non-specific serine/threonine protein kinase (LOC_Os03g04050) in Oryza sativa

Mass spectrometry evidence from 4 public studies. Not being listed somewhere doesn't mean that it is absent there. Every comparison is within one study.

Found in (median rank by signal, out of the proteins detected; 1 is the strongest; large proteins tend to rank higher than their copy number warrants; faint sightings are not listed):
- leaf (Oryza sativa with Magnaporthe oryzae) — #580 of 2300 (1 study)
- leaf — #990 of 2900 (3 studies, 660 to 2100)
- shoot (Oryza sativa with Rhizoctonia solani) — #1900 of 4300 (1 study)
- shoot — #1900 of 4300 (1 study)

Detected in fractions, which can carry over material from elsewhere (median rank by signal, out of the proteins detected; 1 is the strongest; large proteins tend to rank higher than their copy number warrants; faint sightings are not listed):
- shoot, extracellular vesicles (Oryza sativa with Rhizoctonia solani) — #320 of 3300 (1 study)
- shoot, extracellular vesicles — #340 of 3900 (1 study)